Protein abundance in human MDA-MB-468 breast cancer cells (1 to 220 of 10802)

MDA-MB-468 is a human triple-negative breast adenocarcinoma cell line known for amplification of the EGFR gene. It was profiled as an untreated parental line, one of a panel chosen to cover expression of as many solute carrier (SLC) transporters as possible. Cells were grown to confluence in serum-containing RPMI, lysed whole, digested and fractionated at high pH before label-free LC-MS/MS.

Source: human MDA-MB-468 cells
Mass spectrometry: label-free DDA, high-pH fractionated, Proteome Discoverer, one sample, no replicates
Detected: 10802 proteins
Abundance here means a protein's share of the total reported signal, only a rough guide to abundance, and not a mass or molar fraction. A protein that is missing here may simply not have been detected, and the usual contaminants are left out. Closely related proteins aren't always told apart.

| rank | gene name | protein | share (%) |
| --- | --- | --- | --- |
| 1 | FLNA | Filamin-A | 1.3 |
| 2 | ACTB | Actin, cytoplasmic 1 | 1 |
| 3 | GAPDH | Glyceraldehyde-3-phosphate dehydrogenase | 0.8 |
| 4 | KRT8 | Keratin, type II cytoskeletal 8 | 0.72 |
| 5 | FASN | Fatty acid synthase | 0.71 |
| 6 | H4C1 | Histone H4 | 0.6 |
| 7 | AHNAK | Neuroblast differentiation-associated protein AHNAK | 0.59 |
| 8 | ANXA2 | Annexin A2 | 0.56 |
| 9 | PKM | Pyruvate kinase PKM | 0.54 |
| 10 | LMNA | Prelamin-A/C | 0.54 |
| 11 | MYH9 | Myosin-9 | 0.53 |
| 12 | KRT19 | Keratin, type I cytoskeletal 19 | 0.52 |
| 13 | EEF2 | Elongation factor 2 | 0.49 |
| 14 | TLN1 | Talin-1 | 0.48 |
| 15 | ACTN4 | Alpha-actinin-4 | 0.48 |
| 16 | HSPA8 | Heat shock cognate 71 kDa protein | 0.46 |
| 17 | HSPD1 | 60 kDa heat shock protein, mitochondrial | 0.45 |
| 18 | VCP | Transitional endoplasmic reticulum ATPase | 0.41 |
| 19 | ENO1 | Alpha-enolase | 0.4 |
| 20 | KRT7 | Keratin, type II cytoskeletal 7 | 0.38 |
| 21 | DYNC1H1 | Cytoplasmic dynein 1 heavy chain 1 | 0.35 |
| 22 | YWHAZ | 14-3-3 protein zeta/delta | 0.34 |
| 23 | HSP90AB1 | Heat shock protein HSP 90-beta | 0.33 |
| 24 | HNRNPA2B1 | Heterogeneous nuclear ribonucleoproteins A2/B1 | 0.33 |
| 25 | EGFR | Epidermal growth factor receptor | 0.33 |
| 26 | SPTAN1 | Spectrin alpha chain, non-erythrocytic 1 | 0.33 |
| 27 | FLNB | Filamin-B | 0.32 |
| 28 | KRT18 | Keratin, type I cytoskeletal 18 | 0.32 |
| 29 | PLEC | Plectin | 0.31 |
| 30 | HNRNPM | Heterogeneous nuclear ribonucleoprotein M | 0.31 |
| 31 | HSPA5 | Endoplasmic reticulum chaperone BiP | 0.3 |
| 32 | HSP90AA1 | Heat shock protein HSP 90-alpha | 0.3 |
| 33 | TKT | Transketolase | 0.28 |
| 34 | PHGDH | D-3-phosphoglycerate dehydrogenase | 0.28 |
| 35 | PRKDC | DNA-dependent protein kinase catalytic subunit | 0.27 |
| 36 | NPM1 | Nucleophosmin | 0.27 |
| 37 | PGK1 | Phosphoglycerate kinase 1 | 0.26 |
| 38 | LDHA | L-lactate dehydrogenase A chain | 0.26 |
| 39 | CCT8 | T-complex protein 1 subunit theta | 0.25 |
| 40 | TAGLN2 | Transgelin-2 | 0.25 |
| 41 | CALR | Calreticulin | 0.24 |
| 42 | VCL | Vinculin | 0.24 |
| 43 | SPTBN1 | Spectrin beta chain, non-erythrocytic 1 | 0.24 |
| 44 | HSPA9 | Stress-70 protein, mitochondrial | 0.22 |
| 45 | EPRS1 | Bifunctional glutamate/proline--tRNA ligase | 0.22 |
| 46 | DSP | Desmoplakin | 0.22 |
| 47 | HSP90B1 | Endoplasmin | 0.22 |
| 48 | NCL | Nucleolin | 0.22 |
| 49 | ATP5F1A | ATP synthase F(1) complex subunit alpha, mitochondrial | 0.22 |
| 50 | GPI | Glucose-6-phosphate isomerase | 0.22 |
| 51 | RACK1 | Small ribosomal subunit protein RACK1 | 0.22 |
| 52 | CLTC | Clathrin heavy chain 1 | 0.21 |
| 53 | EEF1G | Elongation factor 1-gamma | 0.21 |
| 54 | ATP5F1B | ATP synthase F(1) complex subunit beta, mitochondrial | 0.21 |
| 55 | P4HB | Protein disulfide-isomerase | 0.21 |
| 56 | CFL1 | Cofilin-1 | 0.2 |
| 57 | HNRNPK | Heterogeneous nuclear ribonucleoprotein K | 0.2 |
| 58 | ANXA1 | Annexin A1 | 0.2 |
| 59 | STIP1 | Stress-induced-phosphoprotein 1 | 0.2 |
| 60 | PDIA3 | Protein disulfide-isomerase A3 | 0.19 |
| 61 | DHX9 | ATP-dependent RNA helicase A | 0.19 |
| 62 | YWHAE | 14-3-3 protein epsilon | 0.19 |
| 63 | CAP1 | Adenylyl cyclase-associated protein 1 | 0.18 |
| 64 | RPS3A | Small ribosomal subunit protein eS1 | 0.18 |
| 65 | GANAB | Neutral alpha-glucosidase AB | 0.18 |
| 66 | HNRNPU | Heterogeneous nuclear ribonucleoprotein U | 0.17 |
| 67 | HNRNPC | Heterogeneous nuclear ribonucleoproteins C1/C2 | 0.17 |
| 68 | ILF3 | Interleukin enhancer-binding factor 3 | 0.17 |
| 69 | ACTN1 | Alpha-actinin-1 | 0.17 |
| 70 | CANX | Calnexin | 0.17 |
| 71 | TRIM28 | Transcription intermediary factor 1-beta | 0.16 |
| 72 | HNRNPA3 | Heterogeneous nuclear ribonucleoprotein A3 | 0.16 |
| 73 | ATP1A1 | Sodium/potassium-transporting ATPase subunit alpha-1 | 0.16 |
| 74 | PDIA4 | Protein disulfide-isomerase A4 | 0.16 |
| 75 | IQGAP1 | Ras GTPase-activating-like protein IQGAP1 | 0.16 |
| 76 | RPSA | Small ribosomal subunit protein uS2 | 0.16 |
| 77 | CDC37 | Hsp90 co-chaperone Cdc37 | 0.16 |
| 78 | RPL8 | Large ribosomal subunit protein uL2 | 0.16 |
| 79 | RPS3 | Small ribosomal subunit protein uS3 | 0.16 |
| 80 | CCT2 | T-complex protein 1 subunit beta | 0.16 |
| 81 | TCP1 | T-complex protein 1 subunit alpha | 0.16 |
| 82 | RPL7A | Large ribosomal subunit protein eL8 | 0.15 |
| 83 | LRPPRC | Leucine-rich PPR motif-containing protein, mitochondrial | 0.15 |
| 84 | TALDO1 | Transaldolase | 0.15 |
| 85 | HSPA4 | Heat shock 70 kDa protein 4 | 0.15 |
| 86 | CRABP2 | Cellular retinoic acid-binding protein 2 | 0.15 |
| 87 | RPL4 | Large ribosomal subunit protein uL4 | 0.15 |
| 88 | PDIA6 | Protein disulfide-isomerase A6 | 0.15 |
| 89 | CLIC1 | Chloride intracellular channel protein 1 | 0.15 |
| 90 | MDH2 | Malate dehydrogenase, mitochondrial | 0.15 |
| 91 | RPS8 | Small ribosomal subunit protein eS8 | 0.15 |
| 92 | CCT3 | T-complex protein 1 subunit gamma | 0.15 |
| 93 | UBA1 | Ubiquitin-like modifier-activating enzyme 1 | 0.14 |
| 94 | XRCC6 | X-ray repair cross-complementing protein 6 | 0.14 |
| 95 | SND1 | Staphylococcal nuclease domain-containing protein 1 | 0.14 |
| 96 | RPS9 | Small ribosomal subunit protein uS4 | 0.14 |
| 97 | WDR1 | WD repeat-containing protein 1 | 0.14 |
| 98 | CCT5 | T-complex protein 1 subunit epsilon | 0.14 |
| 99 | PARP1 | Poly [ADP-ribose] polymerase 1 | 0.14 |
| 100 | RPS19 | Small ribosomal subunit protein eS19 | 0.14 |
| 101 | SLC25A5 | ADP/ATP translocase 2 | 0.14 |
| 102 | RPL18 | Large ribosomal subunit protein eL18 | 0.14 |
| 103 | MYOF | Myoferlin | 0.14 |
| 104 | RPL6 | Large ribosomal subunit protein eL6 | 0.13 |
| 105 | NUMA1 | Nuclear mitotic apparatus protein 1 | 0.13 |
| 106 | HSPE1 | 10 kDa heat shock protein, mitochondrial | 0.13 |
| 107 | LMNB1 | Lamin-B1 | 0.13 |
| 108 | PRKCSH | Glucosidase 2 subunit beta | 0.13 |
| 109 | GDI2 | Rab GDP dissociation inhibitor beta | 0.13 |
| 110 | BCAP31 | B-cell receptor-associated protein 31 | 0.13 |
| 111 | NONO | Non-POU domain-containing octamer-binding protein | 0.13 |
| 112 | EIF3A | Eukaryotic translation initiation factor 3 subunit A | 0.13 |
| 113 | S100A9 | Protein S100-A9 | 0.13 |
| 114 | CCT4 | T-complex protein 1 subunit delta | 0.13 |
| 115 | CCT6A | T-complex protein 1 subunit zeta | 0.13 |
| 116 | LANCL2 | LanC-like protein 2 | 0.13 |
| 117 | RPL5 | Large ribosomal subunit protein uL18 | 0.13 |
| 118 | RPL12 | Large ribosomal subunit protein uL11 | 0.13 |
| 119 | RPL7 | Large ribosomal subunit protein uL30 | 0.13 |
| 120 | SFPQ | Splicing factor, proline- and glutamine-rich | 0.13 |
| 121 | PPA1 | Inorganic pyrophosphatase | 0.13 |
| 122 | VDAC1 | Non-selective voltage-gated ion channel VDAC1 | 0.13 |
| 123 | RPN1 | Dolichyl-diphosphooligosaccharide--protein glycosyltransferase subunit 1 | 0.13 |
| 124 | GART | Trifunctional purine biosynthetic protein adenosine-3 | 0.12 |
| 125 | PFN1 | Profilin-1 | 0.12 |
| 126 | H2BC12L | Histone H2B type F-S | 0.12 |
| 127 | CAPN1 | Calpain-1 catalytic subunit | 0.12 |
| 128 | RPL3 | Large ribosomal subunit protein uL3 | 0.12 |
| 129 | XRCC5 | X-ray repair cross-complementing protein 5 | 0.12 |
| 130 | DARS1 | Aspartate--tRNA ligase, cytoplasmic | 0.12 |
| 131 | UPF1 | Regulator of nonsense transcripts 1 | 0.12 |
| 132 | FH | Fumarate hydratase, mitochondrial | 0.12 |
| 133 | CCT7 | T-complex protein 1 subunit eta | 0.12 |
| 134 | RARS1 | Arginine--tRNA ligase, cytoplasmic | 0.12 |
| 135 | HSPA1B | Heat shock 70 kDa protein 1B | 0.12 |
| 136 | COPA | Coatomer subunit alpha | 0.12 |
| 137 | YARS1 | Tyrosine--tRNA ligase, cytoplasmic | 0.11 |
| 138 | G6PD | Glucose-6-phosphate 1-dehydrogenase | 0.11 |
| 139 | AARS1 | Alanine--tRNA ligase, cytoplasmic | 0.11 |
| 140 | PCBP1 | Poly(rC)-binding protein 1 | 0.11 |
| 141 | RAN | GTP-binding nuclear protein Ran | 0.11 |
| 142 | MATR3 | Matrin-3 | 0.11 |
| 143 | H1-5 | Histone H1.5 | 0.11 |
| 144 | RPS2 | Small ribosomal subunit protein uS5 | 0.11 |
| 145 | MDH1 | Malate dehydrogenase, cytoplasmic | 0.11 |
| 146 | S100A6 | Protein S100-A6 | 0.11 |
| 147 | EIF4A1 | Eukaryotic initiation factor 4A-I | 0.11 |
| 148 | S100A8 | Protein S100-A8 | 0.11 |
| 149 | DNMT1 | DNA (cytosine-5)-methyltransferase 1 | 0.11 |
| 150 | RPS4X | Small ribosomal subunit protein eS4, X isoform | 0.11 |
| 151 | IDH1 | Isocitrate dehydrogenase [NADP] cytoplasmic | 0.11 |
| 152 | ACLY | ATP-citrate synthase | 0.11 |
| 153 | SF3B1 | Splicing factor 3B subunit 1 | 0.11 |
| 154 | RPS18 | Small ribosomal subunit protein uS13 | 0.11 |
| 155 | KARS1 | Lysine--tRNA ligase | 0.11 |
| 156 | SNRNP200 | U5 small nuclear ribonucleoprotein 200 kDa helicase | 0.1 |
| 157 | SHMT2 | Serine hydroxymethyltransferase, mitochondrial | 0.1 |
| 158 | SYNCRIP | Heterogeneous nuclear ribonucleoprotein Q | 0.1 |
| 159 | RPLP0 | Large ribosomal subunit protein uL10 | 0.1 |
| 160 | PRDX6 | Peroxiredoxin-6 | 0.1 |
| 161 | CSE1L | Exportin-2 | 0.1 |
| 162 | HSPB1 | Heat shock protein beta-1 | 0.1 |
| 163 | RPL10A | Large ribosomal subunit protein uL1 | 0.1 |
| 164 | PSAT1 | Phosphoserine aminotransferase | 0.1 |
| 165 | DDX17 | Probable ATP-dependent RNA helicase DDX17 | 0.1 |
| 166 | TPR | Nucleoprotein TPR | 0.1 |
| 167 | PCNA | Proliferating cell nuclear antigen | 0.099 |
| 168 | HNRNPL | Heterogeneous nuclear ribonucleoprotein L | 0.099 |
| 169 | HSPH1 | Heat shock protein 105 kDa | 0.098 |
| 170 | VARS1 | Valine--tRNA ligase | 0.098 |
| 171 | RPS14 | Small ribosomal subunit protein uS11 | 0.097 |
| 172 | DDX5 | Probable ATP-dependent RNA helicase DDX5 | 0.097 |
| 173 | MTHFD1 | C-1-tetrahydrofolate synthase, cytoplasmic | 0.096 |
| 174 | ASS1 | Argininosuccinate synthase | 0.096 |
| 175 | CTPS1 | CTP synthase 1 | 0.095 |
| 176 | KPNB1 | Importin subunit beta-1 | 0.095 |
| 177 | SFN | 14-3-3 protein sigma | 0.095 |
| 178 | HYOU1 | Hypoxia up-regulated protein 1 | 0.095 |
| 179 | CD44 | CD44 antigen | 0.095 |
| 180 | ZC3H15 | Zinc finger CCCH domain-containing protein 15 | 0.095 |
| 181 | VDAC2 | Non-selective voltage-gated ion channel VDAC2 | 0.095 |
| 182 | PA2G4 | Proliferation-associated protein 2G4 | 0.094 |
| 183 | TARS1 | Threonine--tRNA ligase 1, cytoplasmic | 0.094 |
| 184 | HMGB1 | High mobility group protein B1 | 0.093 |
| 185 | RPS11 | Small ribosomal subunit protein uS17 | 0.093 |
| 186 | PSPH | Phosphoserine phosphatase | 0.092 |
| 187 | SF3B3 | Splicing factor 3B subunit 3 | 0.092 |
| 188 | ILF2 | Interleukin enhancer-binding factor 2 | 0.092 |
| 189 | YWHAQ | 14-3-3 protein theta | 0.092 |
| 190 | PGD | 6-phosphogluconate dehydrogenase, decarboxylating | 0.092 |
| 191 | HNRNPUL2 | Heterogeneous nuclear ribonucleoprotein U-like protein 2 | 0.091 |
| 192 | RCN1 | Reticulocalbin-1 | 0.091 |
| 193 | CTTN | Src substrate cortactin | 0.091 |
| 194 | LDHB | L-lactate dehydrogenase B chain | 0.09 |
| 195 | EZR | Ezrin | 0.09 |
| 196 | GARS1 | Glycine--tRNA ligase | 0.09 |
| 197 | PEBP1 | Phosphatidylethanolamine-binding protein 1 | 0.09 |
| 198 | APEX1 | DNA repair nuclease/redox regulator APEX1 | 0.088 |
| 199 | YWHAH | 14-3-3 protein eta | 0.087 |
| 200 | GOT2 | Aspartate aminotransferase, mitochondrial | 0.086 |
| 201 | MKI67 | Proliferation marker protein Ki-67 | 0.086 |
| 202 | TECR | Very-long-chain enoyl-CoA reductase | 0.086 |
| 203 | EEF1D | Elongation factor 1-delta | 0.086 |
| 204 | SERBP1 | SERPINE1 mRNA-binding protein 1 | 0.086 |
| 205 | IDH2 | Isocitrate dehydrogenase [NADP], mitochondrial | 0.086 |
| 206 | IARS1 | Isoleucine--tRNA ligase, cytoplasmic | 0.085 |
| 207 | EIF4G1 | Eukaryotic translation initiation factor 4 gamma 1 | 0.085 |
| 208 | HNRNPF | Heterogeneous nuclear ribonucleoprotein F | 0.085 |
| 209 | SEPTIN9 | Septin-9 | 0.084 |
| 210 | RPS6 | Small ribosomal subunit protein eS6 | 0.084 |
| 211 | DHX15 | ATP-dependent RNA helicase DHX15 | 0.084 |
| 212 | IMPDH2 | Inosine-5'-monophosphate dehydrogenase 2 | 0.084 |
| 213 | STMN1 | Stathmin | 0.083 |
| 214 | NHERF1 | Na(+)/H(+) exchange regulatory cofactor NHE-RF1 | 0.083 |
| 215 | PSMD2 | 26S proteasome non-ATPase regulatory subunit 2 | 0.083 |
| 216 | PPIB | Peptidyl-prolyl cis-trans isomerase B | 0.083 |
| 217 | RPL15 | Large ribosomal subunit protein eL15 | 0.083 |
| 218 | MSN | Moesin | 0.082 |
| 219 | CACYBP | Calcyclin-binding protein | 0.082 |
| 220 | FUBP1 | Far upstream element-binding protein 1 | 0.082 |

The epidermal growth factor receptor ranks among the most abundant proteins, as expected from the line's EGFR amplification. Keratins 7, 8, 18 and 19 and desmoplakin mark its epithelial character.